== Mus musculus Kpna1 (Importin subunit alpha-5) [Q60960] ==

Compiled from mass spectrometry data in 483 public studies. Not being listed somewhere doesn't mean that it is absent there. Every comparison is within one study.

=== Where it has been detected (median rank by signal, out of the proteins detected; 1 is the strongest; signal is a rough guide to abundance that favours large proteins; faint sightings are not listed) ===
reticulocytes: rank 550 of 2000 (1 study)
activated CD4+ T cells: rank 890 of 4600 (2 studies, 680 to 1100)
Hoxb8 progenitor cells: rank 950 of 4800 (1 study)
muscle: rank 970 of 3500 (2 studies, 410 to 1500)
hematopoietic progenitor cells: rank 1400 of 6600 (1 study)
Ba/F3 cells: rank 1200 of 4900 (3 studies, 850 to 1600)
E0771 cells: rank 1300 of 6000 (1 study)
ML-1 cells: rank 1400 of 7000 (1 study)
gonadal white adipocytes: rank 1500 of 7600 (1 study)
lung fibroblasts: rank 1500 of 7100 (1 study)
blood progenitor cells: rank 1600 of 8300 (1 study)
pancreatic cancer organoids: rank 1300 of 5100 (1 study)
Th17 cells: rank 1400 of 6000 (1 study)
immortalized bone marrow-derived macrophages: rank 1200 of 4300 (4 studies, 670 to 1600)
gastrocnemius muscle: rank 1300 of 4700 (2 studies, 1100 to 1500)
astrocytes: rank 1500 of 6800 (2 studies, 840 to 2200)
IMG microglial cells: rank 1700 of 7700 (2 studies, 1400 to 1900)
olfactory bulb: rank 1400 of 5200 (2 studies, 960 to 1800)
embryonic cerebral cortex: rank 1500 of 6200 (2 studies, 950 to 2000)
head: rank 1500 of 5800 (1 study)
extensor digitorum longus muscle: rank 1100 of 3400 (2 studies, 900 to 1400)
nucleus accumbens: rank 1400 of 5400 (1 study)
forebrain: rank 1800 of 7600 (1 study)
late 2-cell embryo: rank 1500 of 5200 (2 studies, 1300 to 1600)
thymus: rank 1800 of 7800 (3 studies, 1700 to 4200)
induced regulatory T cells: rank 1300 of 3800 (1 study)
posterior presomitic mesoderm: rank 1800 of 7400 (1 study)
somites: rank 1800 of 7500 (1 study)
anterior presomitic mesoderm: rank 1800 of 7500 (1 study)
Hoxb8-derived neutrophils: rank 1300 of 3900 (1 study)
lymph node T cells: rank 1800 of 7000 (1 study)
embryo: rank 1600 of 5700 (1 study)
AML cells: rank 1600 of 5600 (1 study)
BMA3.1A7 cells: rank 1600 of 5500 (1 study)
muscle stem cells: rank 1600 of 5900 (2 studies, 1000 to 2300)
granulosa cells: rank 1200 of 3200 (1 study)
forebrain excitatory neurons: rank 1500 of 4700 (1 study)
quadriceps muscle: rank 1400 of 4000 (3 studies, 1200 to 2200)
liver sinusoidal endothelial cells: rank 1800 of 6500 (1 study)
kidney medullary cells: rank 1500 of 4200 (1 study)
natural killer cells: rank 1500 of 4600 (2 studies, 1400 to 1700)
embryonic stem cells: rank 1600 of 5000 (25 studies, middle half 1400 to 2200)
diaphragm: rank 1800 of 6100 (1 study)
activated splenocytes: rank 1600 of 5000 (1 study)
cardiac outflow tract: rank 1800 of 6200 (1 study)
MII oocytes: rank 1700 of 5200 (2 studies, 1500 to 1800)
C2C12 myotubes: rank 1400 of 3600 (3 studies, 1200 to 1700)
T-cell blasts: rank 1500 of 4100 (1 study)
marginal zone B cells: rank 1700 of 4900 (1 study)
splenic marginal zone B cells: rank 1700 of 4900 (1 study)
Pfa1 embryonic fibroblasts: rank 1000 of 1900 (1 study)
cytotoxic T cells: rank 1900 of 6600 (5 studies, 1600 to 2700)
neural stem cells: rank 1600 of 4000 (3 studies, 860 to 1900)
activated B cells: rank 2200 of 7800 (2 studies, 1500 to 2800)
CD4+ T cells: rank 2100 of 7100 (7 studies, 1300 to 3300)
heart left ventricle: rank 1700 of 4600 (4 studies, 1000 to 2100)
J774A.1 cells: rank 1900 of 5900 (1 study)
skeletal muscle: rank 1500 of 3700 (11 studies, middle half 1400 to 1800)
retinal progenitor cells: rank 1700 of 4700 (1 study)
mammary tumor cells: rank 1300 of 2700 (1 study)
flexor digitorum brevis muscle: rank 1000 of 1700 (1 study)
cortical neurons (Mus musculus with West Nile virus): rank 1800 of 4800 (1 study)
rectus femoris muscle: rank 1300 of 2700 (1 study)
Pfa1 cells: rank 1700 of 4100 (1 study)
BV-2 cells: rank 2100 of 6200 (3 studies, 1500 to 2600)
hippocampal neurons: rank 2300 of 8000 (1 study)
T cells: rank 2100 of 6100 (3 studies, 2000 to 2200)
RAW264.7 cells: rank 2000 of 5700 (2 studies, 1200 to 2800)
MutuDC cells: rank 2100 of 6400 (1 study)
Hoxb8-derived macrophages: rank 1900 of 5100 (2 studies, 1200 to 2600)
neural progenitor cells: rank 1800 of 4600 (2 studies, 1200 to 2400)
muscle-tendon junction: rank 1600 of 3400 (1 study)
late 1-cell embryo: rank 1900 of 5200 (2 studies, 1900 to 2000)
blastocyst: rank 1900 of 5100 (2 studies, 1200 to 2700)
LM3 cells: rank 2100 of 5800 (1 study)
cerebral cortex: rank 2200 of 6300 (11 studies, middle half 1800 to 2600)
thoracic aorta: rank 2400 of 7900 (1 study)
spermatocytes: rank 2300 of 7000 (1 study)
pancreas: rank 2400 of 7400 (2 studies, 2300 to 2500)
liver endothelial cells: rank 1800 of 4100 (1 study)
calvarial osteoblasts: rank 1900 of 4800 (1 study)
C2C12 cells: rank 2200 of 6100 (2 studies, 1600 to 2700)
small intestine: rank 2300 of 6900 (1 study)
naive CD4+ T cells: rank 1700 of 3800 (3 studies, 1100 to 2000)
hypothalamus: rank 2300 of 6700 (4 studies, 1600 to 2800)
pre-B cells: rank 1500 of 3000 (2 studies, 1200 to 1900)
tibialis anterior muscle: rank 1400 of 2500 (2 studies, 1200 to 1600)
RAW264.7 cells (Mus musculus with Streptococcus suis): rank 1500 of 2800 (1 study)
CD8+ T cells: rank 2300 of 6600 (13 studies, middle half 2200 to 2800)
tendon: rank 1700 of 3600 (1 study)
spleen B cells: rank 2200 of 5900 (2 studies, 1900 to 2500)
CGR8 cells: rank 2200 of 6000 (1 study)
intestinal crypts: rank 1800 of 3800 (2 studies, 1300 to 2200)
subcutaneous adipose tissue: rank 2700 of 8700 (1 study)
hippocampal CA pyramidal cell layer: rank 1800 of 3800 (1 study)
soleus muscle: rank 1900 of 4500 (6 studies, 1100 to 2700)
brain: rank 2200 of 5800 (27 studies, middle half 1900 to 2700)
glomerular endothelial cells: rank 1800 of 4000 (1 study)
small cell lung cancer cells: rank 2200 of 5700 (1 study)
LLC cells: rank 2100 of 5500 (1 study)
visceral adipose tissue: rank 2700 of 8700 (1 study)
blood plasma: rank 1400 of 2400 (1 study)
gastruloids: rank 2100 of 5000 (1 study)
dentate gyrus granule cell layer: rank 1800 of 3700 (1 study)
tenocytes: rank 2400 of 6200 (1 study)
bEnd.3 cells: rank 2200 of 5300 (2 studies, 1000 to 3400)
cardiac endothelial cells: rank 1400 of 2100 (1 study)
bone marrow-derived macrophages: rank 2400 of 6200 (7 studies, 1800 to 3200)
spleen: rank 2700 of 7800 (8 studies, middle half 2200 to 3800)
spermatogonia: rank 2600 of 7300 (1 study)
bone marrow: rank 2300 of 5700 (2 studies, 1700 to 2900)
cultured microglia: rank 2500 of 7000 (1 study)
striatum: rank 2400 of 6100 (6 studies, 1100 to 2900)
pluripotent stem cells: rank 2600 of 7000 (1 study)
bone marrow pro/pre-B cells: rank 2000 of 4200 (1 study)
left ventricle: rank 2100 of 4900 (4 studies, 1600 to 3300)
CLU177 cells: rank 2000 of 4100 (1 study)
N9 microglia: rank 2400 of 6300 (1 study)
heart: rank 2000 of 4200 (17 studies, middle half 1600 to 2600)
medial prefrontal cortex: rank 1500 of 2400 (1 study)
NIH-3T3 cells: rank 2500 of 6200 (4 studies, 1300 to 3700)
neocortex: rank 2300 of 5100 (1 study)
fetal liver HSPCs: rank 1900 of 3800 (1 study)
microglia: rank 2500 of 6100 (8 studies, middle half 1600 to 2600)
mast cells: rank 2600 of 6600 (1 study)
gastric epithelial cells: rank 2100 of 4400 (1 study)
macrophages: rank 2400 of 5500 (2 studies, 1100 to 3600)
Th2 cells: rank 2700 of 7200 (2 studies, 2300 to 3200)
peritoneal exudate cells: rank 2200 of 4700 (1 study)
cortical astrocytes: rank 2600 of 6500 (1 study)
nucleus pulposus: rank 2100 of 4300 (1 study)
cortical GFP-negative cells: rank 2200 of 4700 (1 study)
fibroblasts: rank 2600 of 6400 (2 studies, 2100 to 3100)
right ventricle: rank 2300 of 4900 (3 studies, 2300 to 2900)
preosteoclasts: rank 2500 of 5600 (1 study)
GT1-7 cells: rank 2000 of 3700 (1 study)
liver: rank 2400 of 5300 (55 studies, middle half 2000 to 2900)
cortical neurons: rank 2500 of 5800 (6 studies, 1500 to 2800)
prefrontal cortex: rank 2500 of 5600 (4 studies, 2100 to 2700)
hepatocytes: rank 2800 of 7100 (2 studies)
cancer-associated fibroblasts: rank 2500 of 5500 (1 study)
hippocampus: rank 2300 of 4800 (24 studies, middle half 2000 to 2500)
B16-F10 cells: rank 2900 of 7400 (1 study)
cerebellum: rank 2700 of 6300 (4 studies, 1800 to 3400)
mini-oocytes: rank 2600 of 6000 (1 study)
bone marrow inflammatory monocytes: rank 2800 of 6700 (1 study)
mesangial cells: rank 2000 of 3500 (1 study)
MEF cells: rank 2400 of 5100 (1 study)
embryonic fibroblasts: rank 2700 of 6400 (17 studies, middle half 2000 to 2900)
kidney tubules: rank 2700 of 6100 (2 studies, 2300 to 3100)
testis: rank 3000 of 7800 (4 studies, 2400 to 4800)
blood myeloid cells: rank 2700 of 6000 (1 study)
pancreatic islets: rank 2900 of 7200 (4 studies, 2200 to 3200)
brain endothelial cells: rank 2600 of 5500 (3 studies, 2200 to 3900)
peritoneal macrophages: rank 2900 of 6800 (1 study)
bone marrow neutrophils: rank 2200 of 3800 (2 studies, 2000 to 2300)
hepatoma cells: rank 3300 of 8600 (1 study)
cortex: rank 2300 of 4200 (3 studies, 1600 to 4100)
sciatic nerve: rank 2000 of 3300 (3 studies, 1900 to 3000)
MIN6 cells: rank 3200 of 8300 (1 study)
brown adipose tissue: rank 2800 of 6000 (5 studies, 2400 to 3200)
colon epithelial cells: rank 2700 of 5800 (4 studies, 2100 to 3600)
lung tumor: rank 2500 of 5000 (2 studies, 1400 to 3700)
cortical thymic epithelial cells: rank 2000 of 2900 (1 study)
round spermatids: rank 2900 of 6100 (2 studies, 2500 to 3200)
corpus callosum: rank 2600 of 5100 (2 studies, 1700 to 3600)
spinal cord macrophages: rank 3400 of 8400 (1 study)
preCFU-E bone marrow progenitors: rank 2500 of 4400 (1 study)
colon (Mus musculus with Citrobacter rodentium): rank 2500 of 4700 (1 study)
NSC-34 cells: rank 2900 of 6300 (1 study)
cardiomyocytes: rank 2800 of 5800 (2 studies, 2100 to 3600)
intestine: rank 2900 of 6000 (2 studies, 2500 to 3300)
iKras PDAC cells: rank 2700 of 5100 (1 study)
peripheral nerve: rank 2000 of 2900 (1 study)
spinal cord neural stem cells: rank 2800 of 5400 (1 study)
thalamus: rank 3600 of 8800 (1 study)
bone marrow monocytes: rank 2400 of 4100 (1 study)
γδT17 cells: rank 3000 of 6100 (1 study)
lung neutrophils: rank 2400 of 3800 (1 study)
splenic red pulp macrophages: rank 3100 of 6400 (1 study)
retina: rank 3000 of 6000 (4 studies, 1900 to 3800)
peritoneal mast cells: rank 2600 of 4700 (1 study)
dentate gyrus: rank 2700 of 4700 (1 study)
adipose tissue: rank 3100 of 6500 (1 study)
MH22a cells: rank 3100 of 6300 (1 study)
B16 cells: rank 2900 of 5600 (1 study)
pericytes: rank 2800 of 5000 (1 study)
kidney glomerulus: rank 3700 of 8800 (1 study)
Paneth cells (Mus musculus with Salmonella enterica): rank 2700 of 4600 (1 study)
Neuro-2a cells: rank 3300 of 6900 (3 studies, 2200 to 3600)
immortalized macrophages: rank 2300 of 3400 (2 studies, 1300 to 3400)
primary neurons: rank 3800 of 9200 (1 study)
Paneth cells: rank 2700 of 4600 (1 study)
blood basophils: rank 2400 of 3700 (1 study)
spinal cord: rank 2400 of 3500 (3 studies, 2100 to 3000)
brainstem: rank 2800 of 5000 (2 studies, 2100 to 3600)
NCU10K cells: rank 2400 of 3600 (1 study)
mIMCD-3 cells: rank 2900 of 5100 (2 studies, 2600 to 3200)
left atrium: rank 3000 of 5300 (2 studies, 2400 to 3600)
proximal colon: rank 3200 of 5900 (1 study)
lung: rank 3200 of 6000 (10 studies, middle half 2600 to 3500)
ileum: rank 3300 of 6100 (1 study)
intestinal epithelial cells: rank 3600 of 7300 (1 study)
small intestine epithelium: rank 3000 of 4900 (1 study)
distal colon: rank 3300 of 6000 (1 study)
B cells: rank 3600 of 6800 (2 studies, 2900 to 4300)
colon epithelium (Mus musculus with Citrobacter rodentium): rank 3500 of 6300 (1 study)
kidney: rank 3800 of 7400 (7 studies, 2400 to 4600)
epididymal white adipose tissue: rank 3400 of 5900 (2 studies, 2500 to 4200)
preMegE bone marrow progenitors: rank 2900 of 4200 (1 study)
podocytes: rank 3300 of 5500 (2 studies, 1700 to 4900)
cecum: rank 2900 of 4200 (1 study)
jejunum: rank 3900 of 7600 (2 studies, 3300 to 4500)
intestinal organoids: rank 3300 of 5300 (2 studies, 2700 to 3900)
right atrium: rank 3400 of 5500 (2 studies, 3100 to 3700)
pancreatic epithelial cells: rank 3400 of 5400 (1 study)
stomach: rank 4100 of 8000 (2 studies, 3200 to 5100)
pelvis: rank 3700 of 6100 (1 study)
spinal cord stem cell cultures: rank 3300 of 4900 (1 study)
primary myoblasts: rank 3700 of 6000 (1 study)
ovary: rank 4400 of 7900 (1 study)
pancreatic cancer cells: rank 4200 of 7100 (1 study)
femur: rank 4000 of 6200 (1 study)
colon: rank 5200 of 8800 (3 studies, 3300 to 6600)
embryo head: rank 4800 of 7400 (1 study)

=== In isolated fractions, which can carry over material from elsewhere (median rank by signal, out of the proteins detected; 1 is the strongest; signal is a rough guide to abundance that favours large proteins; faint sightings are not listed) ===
liver, extracellular matrix: rank 590 of 2800 (1 study)
forebrain excitatory neurons, nucleus: rank 560 of 2100 (1 study)
bone marrow, cytoplasm: rank 1200 of 8000 (1 study)
brain, nucleus: rank 810 of 3100 (1 study)
brain, pericentric heterochromatin: rank 780 of 2800 (1 study)
striatum, synaptosomes: rank 1400 of 7800 (1 study)
C2C12 cells, nucleus: rank 1300 of 5800 (1 study)
heart left ventricle, soluble fraction: rank 1100 of 3800 (1 study)
pluripotent stem cells, chromatin: rank 1400 of 5600 (1 study)
embryonic stem cells, nucleus: rank 1600 of 5400 (2 studies, 1100 to 2000)
small intestinal epithelial cells, membranes: rank 1800 of 6400 (1 study)
brain microvessels, microvascular fragments: rank 2200 of 9100 (1 study)

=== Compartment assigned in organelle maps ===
nucleus: liver

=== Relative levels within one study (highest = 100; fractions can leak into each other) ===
microglia 100, BV-2 cells 35, cultured microglia 32
brain 100, liver 94, kidney 52
fractions of neural stem cells: cytosol 100, whole 67, nucleus 41

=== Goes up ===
activated vs naive — primary B cells from mouse lymph nodes — 1.5× (n=3)
CD3/CD28 stimulation for 48 h vs not stimulated, Foxk1 knockout — CD8+ T cells from wild-type mice — 1.7× (n=4)
Alpk3 W1538X mutant (control AAV9) vs wild type — hearts of adult C57BL/6J mice — 2.3× (n=5)
LPS (24 h) vs untreated, in MARCKS knockout cells — immortalized mouse macrophages with CRISPR MARCKS knockout — 1.7× (n=3)
tirapazamine-resistant subline (kept in 5 µM tirapazamine) vs parental line — mouse MH22a hepatoma cells — 1.5× (n=3)
24 h 2D culture of primary hepatocytes vs whole liver — primary hepatocytes isolated from liver of adult male C57BL/6NTac mice and 2D-cultured vs liver of adult male C57BL/6NTac mice — 4.7× (n=8)
dietary restriction vs ad libitum feeding — small intestinal crypts of young mice — 2.4× (n=4)

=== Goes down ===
trametinib plus nintedanib (3 days) vs untreated — secreted proteins in concentrated culture supernatant of mouse 9091 pancreatic cancer cells — 3.3× (n=3)
trametinib plus nintedanib (7 days) vs untreated — secreted proteins in concentrated culture supernatant of mouse 9091 pancreatic cancer cells — 4.2× (n=3)
anti-CD40 (40 h) vs naive — B cells purified from lymph nodes of adult C57BL/6 mice — 1.5× (n=3)
anti-CD40 + IL-4 (40 h) vs naive — B cells purified from lymph nodes of adult C57BL/6 mice — 1.6× (n=3)
anti-IgM (40 h) vs naive — B cells purified from lymph nodes of adult C57BL/6 mice — 2× (n=3)
anti-IgM + anti-CD40 (40 h) vs naive — B cells purified from lymph nodes of adult C57BL/6 mice — 2× (n=3)
anti-IgM + anti-CD40 + IL-4 (40 h) vs naive — B cells purified from lymph nodes of adult C57BL/6 mice — 1.7× (n=3)
Lonp1 siRNA knockdown (48 h) vs non-targeting siRNA — immortalized mouse embryonic fibroblasts — 1.6× (n=3)
mTOR inhibitor (24 h) vs untreated — mouse E14 embryonic stem cells — 1.7× (n=3)
mTOR inhibitor (48 h) vs untreated — mouse E14 embryonic stem cells — 1.7× (n=3)
72 h vs 0 h — mouse embryonic stem cell-derived gastruloids — 1.5× (n=3)
Pam3CSK4 priming then transfected Kdo2-lipid A vs untreated — immortalized bone-marrow-derived macrophages from mice — 2.1× (n=3)
Pam3CSK4 priming then transfected lipid IVa vs untreated — immortalized bone-marrow-derived macrophages from mice — 1.8× (n=3)
IgE and IL-4 vs untreated — cultured primary mouse mast cells — 1.6× (n=4)

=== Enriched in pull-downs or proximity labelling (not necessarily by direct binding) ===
10 µM sterculic acid vs vehicle, no LPS — streptavidin pull-downs of biotin-tetrazine clicked proteins from mouse DC2.4 dendritic cells — 3.2× (n=3)
10 µM sterculic acid vs vehicle, both after 100 ng/mL LPS for 24 h — streptavidin pull-downs of biotin-tetrazine clicked proteins from mouse DC2.4 dendritic cells — 3.8× (n=3)
Mta2-GFP pull-down vs untagged control pull-down — anti-GFP pull-downs from nuclear extracts of mouse E14 embryonic stem cells — 2.4× (n=3, technical repeats)
Mta2-GFP pull-down vs untagged control pull-down, both after Mbd3 deletion — anti-GFP pull-downs from nuclear extracts of mouse E14 embryonic stem cells — 3.6× (n=3, technical repeats)
Mta3-FLAG pull-down vs untagged control pull-down — anti-FLAG pull-downs from nuclear extracts of mouse E14 embryonic stem cells — 17× (n=3, technical repeats)
EU-labelled vs no-EU control, 0 h of NANOG degradation — EU-RNA click-chemistry pull-downs from mouse embryonic stem cells — quantified only in EU 0 h (n=3)
EU-labelled vs no-EU control, 2 h of NANOG degradation — EU-RNA click-chemistry pull-downs from mouse embryonic stem cells — quantified only in EU 2 h (n=3)
anti-PER2 immunoprecipitation vs IgG control, wild-type extract — immunoprecipitates from liver nuclear extracts of mice — 2.5× (n=2)
R3 peptide pull-down vs A3 control peptide pull-down — pull-downs with biotinylated peptides from sciatic nerve axoplasm of mice — quantified only in R3 peptide (n=3)

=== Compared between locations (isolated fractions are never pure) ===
isolated brain endothelial cells vs full brain tissue — Mus musculus — 1.6× lower (n=4)
GFP-positive interneurons vs GFP-negative cells, both sham — Mus musculus — 2.1× lower (n=6)
kidney vs brain — Mus musculus — 1.9× lower (n=2)
kidney vs liver, ZT4 — Mus musculus nuclear extract — 1.8× lower (n=3)
kidney vs liver, ZT7 — Mus musculus nuclear extract — 1.7× lower (n=3)
kidney vs liver, ZT10 — Mus musculus nuclear extract — 1.7× lower (n=3)
lung vs liver, ZT7 — Mus musculus nuclear extract — 2.5× lower (n=3)
lung vs liver, ZT10 — Mus musculus nuclear extract — 2.5× lower (n=3)
nucleus vs whole cell input — mouse neural stem cells — 1.6× lower (n=4)
nucleus vs cytosol — mouse neural stem cells — 2.5× lower (n=4)
pDC vs cDC1 — Mus musculus — 1.7× lower (n=4)
right atrium vs right ventricle — heart tissue of mice — 1.7× lower (n=3)
exosomes vs parental cell lysate — Mus musculus T-cell blasts — 10× lower (n=3)
TIS vs parental cell lysate — Mus musculus T-cell blasts — 10× lower (n=3)
exosomes vs parental cell lysate — Mus musculus T-cell blasts — 1.9× lower (n=3)

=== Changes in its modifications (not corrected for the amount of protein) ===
S244 phosphorylation (Q60960): pilocarpine-induced status epilepticus vs mock treatment, both 24 h after, diazepam given to both — hippocampus of adult male C57BL/6N mice — 1.3× higher (n=4)
S244 phosphorylation (Q60960): 32 °C vs 37 °C, both in 350 mOsm/l medium — quiescent primary lung fibroblasts from mice, grown to confluence in culture — 1.4× lower (n=2)
T3 phosphorylation (Q60960): etoposide (0.5 µM, 4 h) vs untreated — mouse embryonic stem cells grown in SILAC medium — 3.9× lower (n=2)